Title: Gallus gallus Uncharacterized protein (LSM14A)

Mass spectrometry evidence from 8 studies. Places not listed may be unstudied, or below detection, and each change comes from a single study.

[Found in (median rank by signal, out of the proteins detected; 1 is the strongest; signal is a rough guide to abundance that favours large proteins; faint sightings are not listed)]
* bursa of Fabricius (Gallus gallus with Reticuloendotheliosis virus)	#1300 of 5600 (1 study)
* embryonic fibroblasts	#1100 of 2300 (1 study)
* brain	#1800 of 6300 (1 study)
* DT40 cells	#1800 of 5100 (2 studies, 1600 to 1900)
* liver	#2100 of 5300 (1 study)
* midbrain	#2500 of 5800 (1 study)

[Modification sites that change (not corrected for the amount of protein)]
* S146 phosphorylation (A0A3S5ZP92): diapause (cold storage at 16 °C for about a week) vs fresh — chicken embryos (blastoderm) — 1.6× lower (n=3)
* S146 phosphorylation (A0A3S5ZP92): 4 h incubation at 37.8 °C vs diapause — chicken embryos (blastoderm) — 1.6× higher (n=3)
* S179 phosphorylation (A0A3S5ZP92): diapause (cold storage at 16 °C for about a week) vs fresh — chicken embryos (blastoderm) — 1.3× lower (n=3)